# A0A384N6A4 (10 kDa heat shock protein, mitochondrial) in Homo sapiens

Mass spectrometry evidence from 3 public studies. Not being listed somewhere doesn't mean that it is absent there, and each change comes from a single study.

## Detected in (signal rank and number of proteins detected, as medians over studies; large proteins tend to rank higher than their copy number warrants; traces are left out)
blood platelets: rank 1100 of 4100 (1 study)
LM2 cells: rank 1600 of 7400 (1 study)

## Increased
interferon gamma (M1 polarisation) vs M-CSF-only control — surface proteins of human monocyte-derived macrophages differentiated in culture from CD14+ blood monocytes — 1.5-fold (n=2)